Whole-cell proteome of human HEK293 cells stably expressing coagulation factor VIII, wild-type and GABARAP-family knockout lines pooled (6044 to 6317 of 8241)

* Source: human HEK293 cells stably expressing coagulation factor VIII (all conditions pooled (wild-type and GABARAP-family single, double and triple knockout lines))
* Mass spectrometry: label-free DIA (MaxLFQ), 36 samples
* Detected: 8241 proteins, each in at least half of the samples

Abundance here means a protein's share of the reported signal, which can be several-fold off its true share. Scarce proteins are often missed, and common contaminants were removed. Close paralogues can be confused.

* Mitochondrial ubiquitin ligase activator of NFKB 1 (MUL1) [8.1 ppm]
* Glycoprotein endo-alpha-1,2-mannosidase-like protein (MANEAL) [8.1 ppm]
* Transcription factor SOX-2 (SOX2) [8 ppm]
* Uncharacterized protein C1orf198 (C1orf198) [8 ppm]
* Transcription factor 20 (TCF20) [8 ppm]
* Nonsense-mediated mRNA decay factor SMG7 (SMG7) [8 ppm]
* Septin-5 (SEPTIN5) [8 ppm]
* CUE domain-containing protein 1 (CUEDC1) [8 ppm, seen in 28 of 36]
* Vacuolar protein sorting-associated protein 8 homolog (VPS8) [8 ppm]
* Homeobox protein Nkx-6.1 (NKX6-1) [8 ppm]
* Arginine-glutamic acid dipeptide repeats protein (RERE) [8 ppm]
* HAUS augmin-like complex subunit 7 (HAUS7) [8 ppm]
* E3 ISG15--protein ligase HERC5 (HERC5) [8 ppm]
* PHD finger protein 14 (PHF14) [8 ppm]
* Leucine-rich repeat and calponin homology domain-containing protein 1 (LRCH1) [8 ppm, seen in 34 of 36]
* Homeobox protein Hox-B9 (HOXB9) [8 ppm]
* NADH dehydrogenase [ubiquinone] 1 alpha subcomplex assembly factor 8 (NDUFAF8) [8 ppm, seen in 34 of 36]
* 2-oxoisovalerate dehydrogenase subunit beta, mitochondrial (BCKDHB) [8 ppm]
* Trafficking protein particle complex subunit 10 (TRAPPC10) [8 ppm]
* Microtubule-associated protein 1A (MAP1A) [8 ppm]
* Active breakpoint cluster region-related protein (ABR) [8 ppm]
* Codanin-1 (CDAN1) [8 ppm]
* Pogo transposable element with KRAB domain (POGK) [8 ppm]
* Copper-transporting ATPase 1 (ATP7A) [8 ppm]
* Inactive ubiquitin thioesterase OTULINL (OTULINL) [8 ppm]
* General transcription factor 3C polypeptide 6 (GTF3C6) [8 ppm]
* Transcription factor JunD (JUND) [8 ppm]
* Syntaxin-binding protein 6 (STXBP6) [8 ppm, seen in 35 of 36]
* Protein SSXT (SS18) [8 ppm]
* Rap guanine nucleotide exchange factor 1 (RAPGEF1) [8 ppm]
* Y+L amino acid transporter 2 (SLC7A6) [8 ppm]
* Ephrin-B2 (EFNB2) [8 ppm]
* Signal transducer and activator of transcription 2 (STAT2) [8 ppm]
* KICSTOR complex protein ITFG2 (ITFG2) [8 ppm]
* Stearoyl-CoA desaturase 5 (SCD5) [8 ppm]
* Polyisoprenoid diphosphate/phosphate phosphohydrolase PLPP6 (PLPP6) [8 ppm]
* E3 ubiquitin-protein ligase TRAF7 (TRAF7) [7.9 ppm]
* Asparagine synthetase domain-containing protein 1 (ASNSD1) [7.9 ppm]
* Zinc finger protein 724 (ZNF724) [7.9 ppm]
* DENN domain-containing protein 4B (DENND4B) [7.9 ppm]
* Palmitoyltransferase ZDHHC5 (ZDHHC5) [7.9 ppm]
* DNA excision repair protein ERCC-6 (ERCC6) [7.9 ppm]
* Peptidyl-tRNA hydrolase (PTRH1) [7.9 ppm]
* PR domain zinc finger protein 10 (PRDM10) [7.9 ppm]
* Protein kinase C beta type (PRKCB) [7.9 ppm, seen in 23 of 36]
* Mitogen-activated protein kinase kinase kinase kinase 3 (MAP4K3) [7.9 ppm]
* Thioredoxin-like protein 4B (TXNL4B) [7.9 ppm]
* Nucleolar protein 3 (NOL3) [7.9 ppm]
* DENN domain-containing protein 4C (DENND4C) [7.9 ppm]
* ADP-ribosylation factor-like protein 13B (ARL13B) [7.9 ppm]
* Transcription factor 12 (TCF12) [7.9 ppm]
* Protein PALS1 (PALS1) [7.9 ppm]
* TBC1 domain family member 25 (TBC1D25) [7.9 ppm]
* Protein unc-93 homolog B1 (UNC93B1) [7.8 ppm]
* Kelch-like protein 22 (KLHL22) [7.8 ppm]
* Fasciculation and elongation protein zeta-2 (FEZ2) [7.8 ppm]
* Cytochrome b5 reductase 4 (CYB5R4) [7.8 ppm]
* Krueppel-like factor 16 (KLF16) [7.8 ppm]
* Serine/threonine-protein kinase WNK2 (WNK2) [7.8 ppm]
* Torsin-2A (TOR2A) [7.8 ppm]
* T-cell immunomodulatory protein (ITFG1) [7.8 ppm]
* mRNA (2'-O-methyladenosine-N(6)-)-methyltransferase (PCIF1) [7.8 ppm]
* Alpha-1,3-mannosyl-glycoprotein 2-beta-N-acetylglucosaminyltransferase (MGAT1) [7.8 ppm]
* Amphiphysin (AMPH) [7.8 ppm]
* E3 ubiquitin-protein ligase RNF138 (RNF138) [7.8 ppm]
* Alpha-catulin (CTNNAL1) [7.8 ppm]
* Insulin receptor (INSR) [7.8 ppm]
* Pleckstrin homology domain-containing family F member 1 (PLEKHF1) [7.8 ppm]
* Protein ELYS (AHCTF1) [7.8 ppm]
* Deoxyribonuclease TATDN3 (TATDN3) [7.8 ppm]
* Centromere protein S (CENPS) [7.7 ppm]
* LIM domain only protein 7 (LMO7) [7.7 ppm]
* KICSTOR complex protein kaptin (KPTN) [7.7 ppm]
* Dehydrodolichyl diphosphate synthase complex subunit DHDDS (DHDDS) [7.7 ppm]
* Ubiquitin-conjugating enzyme E2 J1 (UBE2J1) [7.7 ppm]
* Mucosa-associated lymphoid tissue lymphoma translocation protein 1 (MALT1) [7.7 ppm]
* Ankyrin repeat domain-containing protein 50 (ANKRD50) [7.7 ppm]
* BET1-like protein (BET1L) [7.7 ppm]
* T-complex protein 11-like protein 1 (TCP11L1) [7.7 ppm]
* Carboxypeptidase E (CPE) [7.7 ppm]
* Transmembrane protein 237 (TMEM237) [7.7 ppm]
* AN1-type zinc finger protein 5 (ZFAND5) [7.7 ppm]
* Death-associated protein 1 (DAP) [7.7 ppm]
* Bcl-2-binding component 3, isoforms 1/2 (BBC3) [7.7 ppm]
* Dehydrodolichyl diphosphate synthase complex subunit NUS1 (NUS1) [7.7 ppm]
* DNA-directed RNA polymerase III subunit RPC8 (POLR3H) [7.7 ppm]
* Bromodomain and WD repeat-containing protein 3 (BRWD3) [7.7 ppm, seen in 30 of 36]
* Phenylalanine--tRNA ligase, mitochondrial (FARS2) [7.7 ppm]
* Proline-rich protein 3 (PRR3) [7.7 ppm]
* Very long chain fatty acid elongase 1 (ELOVL1) [7.7 ppm]
* Golgi SNAP receptor complex member 2 (GOSR2) [7.7 ppm]
* Whirlin (WHRN) [7.7 ppm, seen in 28 of 36]
* Translation initiation factor IF-3, mitochondrial (MTIF3) [7.7 ppm]
* Bax inhibitor 1 (TMBIM6) [7.6 ppm]
* ELL-associated factor 1 (EAF1) [7.6 ppm]
* Suppressor APC domain-containing protein 2 (SAPCD2) [7.6 ppm]
* Centromere protein M (CENPM) [7.6 ppm]
* CB1 cannabinoid receptor-interacting protein 1 (CNRIP1) [7.6 ppm]
* PRKCA-binding protein (PICK1) [7.6 ppm]
* Zinc transporter 6 (SLC30A6) [7.6 ppm]
* BTB/POZ domain-containing protein 2 (BTBD2) [7.6 ppm]
* TRAF3-interacting protein 1 (TRAF3IP1) [7.6 ppm]
* Roquin-1 (RC3H1) [7.6 ppm]
* Unconventional myosin-XIX (MYO19) [7.6 ppm]
* Protein C1orf43 (C1orf43) [7.6 ppm]
* BCL11 transcription factor A (BCL11A) [7.6 ppm]
* Lymphocyte function-associated antigen 3 (CD58) [7.6 ppm]
* Tubulin polyglutamylase complex subunit 1 (TPGS1) [7.6 ppm]
* DENN domain-containing protein 5A (DENND5A) [7.6 ppm]
* Transcription initiation factor TFIID subunit 3 (TAF3) [7.6 ppm]
* Melanoma-associated antigen B2 (MAGEB2) [7.6 ppm, seen in 34 of 36]
* Serine dehydratase-like (SDSL) [7.6 ppm]
* Sorting nexin-8 (SNX8) [7.6 ppm]
* DNA helicase B (HELB) [7.6 ppm]
* Transcription termination factor 1 (TTF1) [7.6 ppm]
* GTP cyclohydrolase 1 feedback regulatory protein (GCHFR) [7.6 ppm]
* Kinesin-associated protein 3 (KIFAP3) [7.6 ppm]
* Phosphopantothenoylcysteine decarboxylase (PPCDC) [7.6 ppm]
* SH3KBP1-binding protein 1 (SHKBP1) [7.6 ppm]
* Apoptosis-associated speck-like protein containing a CARD (PYCARD) [7.6 ppm, seen in 29 of 36]
* Calpain-15 (CAPN15) [7.6 ppm]
* Dynein light chain Tctex-type protein 2B (DYNLT2B) [7.6 ppm, seen in 31 of 36]
* Kelch-like protein 42 (KLHL42) [7.5 ppm]
* Major facilitator superfamily domain-containing protein 8 (MFSD8) [7.5 ppm]
* Interferon-stimulated 20 kDa exonuclease-like 2 (ISG20L2) [7.5 ppm]
* KAT8 regulatory NSL complex subunit 3 (KANSL3) [7.5 ppm]
* Thioredoxin-interacting protein (TXNIP) [7.5 ppm]
* Zinc finger protein 185 (ZNF185) [7.5 ppm]
* Disks large-associated protein 4 (DLGAP4) [7.5 ppm]
* R3H domain-containing protein 4 (R3HDM4) [7.5 ppm, seen in 35 of 36]
* U7 snRNA-associated Sm-like protein LSm10 (LSM10) [7.5 ppm]
* Guanine nucleotide exchange protein SMCR8 (SMCR8) [7.5 ppm]
* Protein unc-13 homolog B (UNC13B) [7.5 ppm]
* U6 snRNA (guanine-N(2))-methyltransferase THUMPD2 (THUMPD2) [7.5 ppm]
* R3H domain-containing protein 2 (R3HDM2) [7.5 ppm]
* Acid sphingomyelinase-like phosphodiesterase 3b (SMPDL3B) [7.5 ppm]
* ATPase family AAA domain-containing protein 5 (ATAD5) [7.5 ppm]
* Ephrin type-B receptor 2 (EPHB2) [7.5 ppm]
* Lactadherin (MFGE8) [7.5 ppm]
* Oxysterol-binding protein-related protein 10 (OSBPL10) [7.4 ppm]
* G-protein coupled receptor-associated sorting protein 2 (GPRASP2) [7.4 ppm]
* PDZ domain-containing protein 7 (PDZD7) [7.4 ppm, seen in 35 of 36]
* Prenylated Rab acceptor protein 1 (RABAC1) [7.4 ppm]
* Zinc finger protein 106 (ZNF106) [7.4 ppm]
* Glycosyltransferase 8 domain-containing protein 1 (GLT8D1) [7.4 ppm]
* ATR-interacting protein (ATRIP) [7.4 ppm]
* F-box only protein 21 (FBXO21) [7.4 ppm]
* Solute carrier family 25 member 36 (SLC25A36) [7.4 ppm]
* Dachshund homolog 1 (DACH1) [7.4 ppm]
* Tetratricopeptide repeat protein 39A (TTC39A) [7.4 ppm]
* Tripartite motif-containing protein 2 (TRIM2) [7.4 ppm]
* Protein Jade-3 (JADE3) [7.4 ppm]
* B-cell CLL/lymphoma 7 protein family member B (BCL7B) [7.4 ppm, seen in 30 of 36]
* Centromere protein C (CENPC) [7.3 ppm]
* Protein FAM234B (FAM234B) [7.3 ppm]
* Lysosomal dipeptide transporter MFSD1 (MFSD1) [7.3 ppm]
* L-lactate dehydrogenase C chain (LDHC) [7.3 ppm]
* DnaJ homolog subfamily B member 14 (DNAJB14) [7.3 ppm]
* RNA-binding protein 4B (RBM4B) [7.3 ppm, seen in 34 of 36]
* Zinc finger homeobox protein 4 (ZFHX4) [7.3 ppm]
* MAP kinase-interacting serine/threonine-protein kinase 1 (MKNK1) [7.3 ppm]
* Zinc finger protein neuro-d4 (DPF1) [7.3 ppm, seen in 30 of 36]
* Protein phosphatase 1 regulatory subunit 12C (PPP1R12C) [7.3 ppm]
* Receptor-type tyrosine-protein phosphatase kappa (PTPRK) [7.3 ppm]
* Phosphatidate phosphatase LPIN1 (LPIN1) [7.3 ppm]
* Transcriptional repressor NF-X1 (NFX1) [7.3 ppm]
* MAP kinase-activating death domain protein (MADD) [7.3 ppm]
* Lipoyl synthase, mitochondrial (LIAS) [7.3 ppm]
* Death-associated protein kinase 3 (DAPK3) [7.3 ppm]
* Occludin (OCLN) [7.3 ppm]
* Phosphoglycerate kinase 2 (PGK2) [7.3 ppm]
* Krueppel-like factor 3 (KLF3) [7.3 ppm]
* Protein FAM76A (FAM76A) [7.2 ppm]
* Sphingosine-1-phosphate phosphatase 1 (SGPP1) [7.2 ppm]
* Zinc finger protein OZF (ZNF146) [7.2 ppm]
* UPF0688 protein C1orf174 (C1orf174) [7.2 ppm]
* WD repeat-containing protein 37 (WDR37) [7.2 ppm]
* U11/U12 small nuclear ribonucleoprotein 48 kDa protein (SNRNP48) [7.2 ppm]
* rRNA-processing protein FCF1 homolog (FCF1) [7.2 ppm]
* Structure-specific endonuclease subunit SLX4 (SLX4) [7.2 ppm]
* Zinc finger E-box-binding homeobox 1 (ZEB1) [7.2 ppm]
* GPI inositol-deacylase (PGAP1) [7.2 ppm, seen in 33 of 36]
* Inositol polyphosphate-5-phosphatase A (INPP5A) [7.2 ppm]
* Ubiquitin carboxyl-terminal hydrolase 30 (USP30) [7.2 ppm]
* Glucose-fructose oxidoreductase domain-containing protein 2 (GFOD2) [7.2 ppm, seen in 35 of 36]
* E3 ubiquitin-protein ligase MIB1 (MIB1) [7.2 ppm]
* Intraflagellar transport protein 88 homolog (IFT88) [7.2 ppm]
* Wee1-like protein kinase (WEE1) [7.2 ppm]
* Akirin-2 (AKIRIN2) [7.2 ppm]
* Protein canopy homolog 4 (CNPY4) [7.2 ppm]
* Protein YIPF1 (YIPF1) [7.2 ppm, seen in 35 of 36]
* Brain mitochondrial carrier protein 1 (SLC25A14) [7.2 ppm]
* Securin (PTTG1) [7.2 ppm]
* Tyrosine-protein kinase Fer (FER) [7.2 ppm]
* TGF-beta-activated kinase 1 and MAP3K7-binding protein 3 (TAB3) [7.2 ppm]
* TM2 domain-containing protein 3 (TM2D3) [7.1 ppm]
* CKLF-like MARVEL transmembrane domain-containing protein 3 (CMTM3) [7.1 ppm]
* Ribonuclease P/MRP protein subunit POP5 (POP5) [7.1 ppm]
* Ubiquitin carboxyl-terminal hydrolase 28 (USP28) [7.1 ppm]
* Neuronal cell adhesion molecule (NRCAM) [7.1 ppm]
* tRNA-splicing endonuclease subunit Sen2 (TSEN2) [7.1 ppm]
* Centrosomal protein of 164 kDa (CEP164) [7.1 ppm]
* Tripartite motif-containing protein 3 (TRIM3) [7.1 ppm]
* Dipeptidyl peptidase 8 (DPP8) [7.1 ppm]
* Uncharacterized protein KIAA1671 (KIAA1671) [7.1 ppm]
* E3 ubiquitin-protein ligase TRIM38 (TRIM38) [7.1 ppm]
* Excitatory amino acid transporter 1 (SLC1A3) [7.1 ppm]
* E3 ubiquitin-protein ligase DZIP3 (DZIP3) [7.1 ppm]
* T-box transcription factor TBX3 (TBX3) [7.1 ppm]
* Insulin gene enhancer protein ISL-2 (ISL2) [7.1 ppm]
* Uronyl 2-sulfotransferase (UST) [7.1 ppm]
* D-2-hydroxyglutarate dehydrogenase, mitochondrial (D2HGDH) [7.1 ppm]
* UDP-glucose:glycoprotein glucosyltransferase 2 (UGGT2) [7.1 ppm]
* Cytochrome P450 20A1 (CYP20A1) [7.1 ppm]
* Sentrin-specific protease 2 (SENP2) [7.1 ppm]
* Amyloid-beta A4 precursor protein-binding family A member 2 (APBA2) [7.1 ppm]
* TBC1 domain family member 8B (TBC1D8B) [7.1 ppm]
* Calcium-binding and coiled-coil domain-containing protein 2 (CALCOCO2) [7.1 ppm]
* B-cell receptor-associated protein 29 (BCAP29) [7.1 ppm]
* Mitogen-activated protein kinase 7 (MAPK7) [7.1 ppm]
* Transcriptional activator GLI3 (GLI3) [7.1 ppm]
* E3 ubiquitin-protein ligase HECW2 (HECW2) [7.1 ppm]
* Peregrin (BRPF1) [7 ppm]
* CKLF-like MARVEL transmembrane domain-containing protein 6 (CMTM6) [7 ppm]
* DENN domain-containing protein 2B (DENND2B) [7 ppm]
* Ubiquitin-conjugating enzyme E2 E3 (UBE2E3) [7 ppm]
* Mitochondrial ribosome-associated GTPase 2 (MTG2) [7 ppm]
* Protein IMPACT (IMPACT) [7 ppm]
* MAP3K12-binding inhibitory protein 1 (MBIP) [7 ppm]
* Pre-mRNA-processing factor 40 homolog B (PRPF40B) [7 ppm]
* Uncharacterized protein C19orf47 (C19orf47) [7 ppm]
* Protein arginine N-methyltransferase 9 (PRMT9) [7 ppm]
* Tumor necrosis factor receptor type 1-associated DEATH domain protein (TRADD) [7 ppm]
* D-glucuronyl C5-epimerase (GLCE) [7 ppm]
* Calmin (CLMN) [7 ppm]
* Dystrophia myotonica WD repeat-containing protein (DMWD) [7 ppm]
* FYVE, RhoGEF and PH domain-containing protein 1 (FGD1) [7 ppm]
* 1-acylglycerol-3-phosphate O-acyltransferase ABHD5 (ABHD5) [7 ppm]
* Intermembrane lipid transfer protein VPS13D (VPS13D) [7 ppm]
* TNF receptor-associated factor 3 (TRAF3) [7 ppm]
* Disintegrin and metalloproteinase domain-containing protein 17 (ADAM17) [7 ppm]
* Chromodomain-helicase-DNA-binding protein 1 (CHD1) [7 ppm]
* Chondroitin sulfate synthase 1 (CHSY1) [7 ppm]
* Myotubularin (MTM1) [7 ppm]
* Syntaxin-2 (STX2) [7 ppm]
* Nuclear receptor coactivator 3 (NCOA3) [7 ppm]
* NAD-dependent protein deacetylase sirtuin-3, mitochondrial (SIRT3) [6.9 ppm]
* Protein MANBAL (MANBAL) [6.9 ppm]
* ERO1-like protein beta (ERO1B) [6.9 ppm]
* Dihydropyrimidine dehydrogenase [NADP(+)] (DPYD) [6.9 ppm]
* WD repeat domain-containing protein 83 (WDR83) [6.9 ppm]
* Tumor suppressor candidate gene 1 protein (TUSC1) [6.9 ppm]
* Phosphatidylinositol 3,4,5-trisphosphate 3-phosphatase and dual-specificity protein phosphatase PTEN (PTEN) [6.9 ppm]
* Forkhead box protein J3 (FOXJ3) [6.9 ppm]
* Zinc finger protein 689 (ZNF689) [6.9 ppm]
* Claudin domain-containing protein 1 (CLDND1) [6.9 ppm]
* Mediator of RNA polymerase II transcription subunit 13 (MED13) [6.9 ppm]
* Transcription initiation protein SPT3 homolog (SUPT3H) [6.9 ppm]
* Ubiquitin carboxyl-terminal hydrolase 33 (USP33) [6.9 ppm]
* Solute carrier family 25 member 16 (SLC25A16) [6.9 ppm]
* Plasma membrane calcium-transporting ATPase 2 (ATP2B2) [6.9 ppm, seen in 31 of 36]
* Nucleus accumbens-associated protein 2 (NACC2) [6.9 ppm]
* GON-4-like protein (GON4L) [6.9 ppm]
* ADP-ribosylation factor-related protein 1 (ARFRP1) [6.9 ppm]
* Ras GTPase-activating protein 2 (RASA2) [6.9 ppm]
* Heparan-alpha-glucosaminide N-acetyltransferase (HGSNAT) [6.9 ppm, seen in 33 of 36]
* Inositol hexakisphosphate kinase 1 (IP6K1) [6.8 ppm]
* Putative hydroxypyruvate isomerase (HYI) [6.8 ppm]
* Formin-like protein 2 (FMNL2) [6.8 ppm]
* Pituitary homeobox 2 (PITX2) [6.8 ppm]
* Uracil phosphoribosyltransferase homolog (UPRT) [6.8 ppm]
* F-box only protein 44 (FBXO44) [6.8 ppm, seen in 29 of 36]
* Cerebellar degeneration-related protein 2 (CDR2) [6.8 ppm]
* tRNA-uridine aminocarboxypropyltransferase 1 (DTWD1) [6.8 ppm]